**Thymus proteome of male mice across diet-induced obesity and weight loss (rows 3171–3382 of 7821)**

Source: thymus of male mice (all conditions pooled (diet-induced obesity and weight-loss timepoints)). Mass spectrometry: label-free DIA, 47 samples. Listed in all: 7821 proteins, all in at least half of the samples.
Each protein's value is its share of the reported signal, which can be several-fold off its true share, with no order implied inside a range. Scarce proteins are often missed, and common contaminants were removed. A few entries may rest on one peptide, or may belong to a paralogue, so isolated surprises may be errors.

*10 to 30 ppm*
Abhd16a [Q9Z1Q2]; Abraxas2 [Q3TCJ1]; Acad8 [Q9D7B6]; Acot11 [Q8VHQ9]; Acox1 [Q9R0H0]; Acp6 [Q8BP40]; Acta1 [P68134]; Adhfe1 [Q8R0N6]; Adnp [Q9Z103]; Afm [O89020]; Ahcyl1 [Q80SW1]; Ahsg [P29699]; Akt1 [P31750]; Aldh3b1 [Q80VQ0]; Aldob [Q91Y97]; Anapc2 [Q8BZQ7]; Ank1 [Q02357]; Ankrd13a [Q80UP5]; Arhgap27 [A2AB59]; Arhgef17 [Q80U35]; Atp6v0a1 [Q9Z1G4]; Aurkb [O70126]; Bag1 [Q60739]; Bri3bp [Q8BXV2].
Bst2 [Q8R2Q8]; Bud23 [Q9CY21]; Camk1 [Q91YS8]; Cbr4 [Q91VT4]; Ccdc25 [Q78PG9]; Ccm2 [Q8K2Y9]; Ccz1 [Q8C1Y8]; Cd38 [P56528]; Cd63 [P41731]; Cdc27 [A2A6Q5]; Cdk13 [Q69ZA1]; Cfd [P03953]; Cfp [P11680]; Ciao2b [Q9D187]; Ckmt1 [P30275]; Cmc1 [Q9CPZ8]; Cmpk2 [Q3U5Q7]; Cmtr1 [Q9DBC3]; Cnot11 [Q9CWN7]; Cnot7 [Q60809]; Cnot8 [Q9D8X5]; Commd2 [Q8BXC6]; Creg1 [O88668]; Cwc22 [Q8C5N3].
Cwf19l1 [Q8CI33]; Daxx [O35613]; Dcakd [Q8BHC4]; Ddx41 [Q91VN6]; Ddx56 [Q9D0R4]; Dglucy [Q8BH86]; Dhx30 [Q99PU8]; Dhx32 [Q8BZS9]; Dnaja4 [Q9JMC3]; Dnajc6 [Q80TZ3]; Dnttip2 [Q8R2M2]; Dpep1 [P31428]; Dyrk1a [Q61214]; Ech1 [O35459]; Emp3 [O35912]; Emsy [Q8BMB0]; Ezh2 [Q61188]; Fdxr [Q61578]; Fetub [Q9QXC1]; Fnbp4 [Q6ZQ03]; Gabarapl1 [Q8R3R8]; Gba1 [P17439]; Get1 [Q8K0D7]; Ggt5 [Q9Z2A9].
Gid8 [Q9D7M1]; Gins1 [Q9CZ15]; Gins4 [Q99LZ3]; Gnl3 [Q8CI11]; Golt1b [Q9CR60]; Gsdmd [Q9D8T2]; Gys1 [Q9Z1E4]; H2ax [P27661]; Hccs [P53702]; Hdgfl3 [Q9JMG7]; Hk3 [Q3TRM8]; Hmg20a [Q9DC33]; Hspa2 [P17156]; Ifi30 [Q9ESY9]; Inpp5k [Q8C5L6]; Ipo4 [Q8VI75]; Iqce [Q6PCQ0]; Isg20 [Q9JL16]; Isg20l2 [Q3U1G5]; Itm2b [O89051]; Itpr1 [P11881]; Kbtbd11 [Q8BNW9]; Kdm2a [P59997]; Kdsr [Q6GV12].
Kgd4 [Q9CQX8]; Lamtor4 [Q8CF66]; Lef1 [P27782]; Lpcat2 [Q8BYI6]; Lpxn [Q99N69]; Lrrc1 [Q80VQ1]; Lrrc20 [Q8CI70]; Lrrc40 [Q9CRC8]; Lrrc57 [Q9D1G5]; LRWD1 [Q8BUI3]; Magt1 [Q9CQY5]; Manba [Q8K2I4]; Mapre3 [Q6PER3]; Mdc1 [Q5PSV9]; Med1 [Q925J9]; Mon2 [Q80TL7]; Mov10 [P23249]; Mrpl17 [Q9D8P4]; Mrps24 [Q9CQV5]; Mrps27 [Q8BK72]; Mrps28 [Q9CY16]; Mrrf [Q9D6S7]; mt-Co3 [P00416]; Mthfd2 [P18155].
Mug2 [P28666]; Myo5b [P21271]; Nek9 [Q8K1R7]; Nemp1 [Q6ZQE4]; Nisch [Q80TM9]; Npepl1 [Q6NSR8]; Nsmce2 [Q91VT1]; Nub1 [P54729]; Nubp2 [Q9R061]; Nucb2 [P81117]; Nudcd3 [Q8R1N4]; Nusap1 [Q9ERH4]; P01680 (Ig kappa chain V-IV region S107B); P01723 (Ig lambda-1 chain V region); P01786 (Ig heavy chain V region MOPC 47A); Padi2 [Q08642]; Parp9 [Q8CAS9]; Pck2 [Q8BH04]; Pdcl [Q9DBX2]; Pdk3 [Q922H2]; Pecam1 [Q08481]; Pex19 [Q8VCI5]; Pi4ka [E9Q3L2]; Pigu [Q8K358].
Plaat3 [Q8R3U1]; Ppil4 [Q9CXG3]; Ppl [Q9R269]; Ppox [P51175]; Ppp1r8 [Q8R3G1]; Ppp6r2 [Q8R3Q2]; Pptc7 [Q6NVE9]; Psen1 [P49769]; Pten [O08586]; Ptgis [O35074]; Ptgr3 [Q8BGC4]; Ptp4a1 [Q63739]; Pxn [Q8VI36]; Rabep2 [Q91WG2]; Rbp4 [Q00724]; Reps1 [O54916]; Rheb [Q921J2]; Rorc [P51450]; Rpf2 [Q9JJ80]; Rps6ka5 [Q8C050]; Rrp12 [Q6P5B0]; Scyl2 [Q8CFE4]; Sec16a [E9QAT4]; Sec24a [Q3U2P1].
Serpina3n [Q91WP6]; Serpinf2 [Q61247]; Sf3b5 [Q923D4]; Sh3bgrl2 [Q8BG73]; Six1/Six2 [Q62231]; Skap1 [Q3UUV5]; Slc1a5 [P51912]; Slc25a22 [Q9D6M3]; Slfn5 [Q8CBA2]; Slk [O54988]; Sms [P97355]; Snx17 [Q8BVL3]; Spg21 [Q9CQC8]; Stard5 [Q9EPQ7]; Stat2 [Q9WVL2]; Stx6 [Q9JKK1]; Syne1 [Q6ZWR6]; Syngr1 [O55100]; Tmem123 [Q91Z22]; Tom1l2 [Q5SRX1]; Tp53bp1 [P70399]; Tppp [Q7TQD2]; Trappc1 [Q5NCF2]; Trappc12 [Q8K2L8].
Trim25 [Q61510]; Trim29 [Q8R2Q0]; Tssc4 [Q9JHE7]; Ttc1 [Q91Z38]; Tuba8 [Q9JJZ2]; U2af1l4 [Q8BGJ9]; Uap1 [Q91YN5]; Ube2v2 [Q9D2M8]; Ugdh [O70475]; Unc45a [Q99KD5]; Usp19 [Q3UJD6]; Utp15 [Q8C7V3]; Utp18 [Q5SSI6]; Vac14 [Q80WQ2]; Vps28 [Q9D1C8]; Wtap [Q9ER69]; Xpr1 [Q9Z0U0]; Yif1b [Q9CX30]; Ythdf1 [P59326]; Zmat2 [Q9CPW7].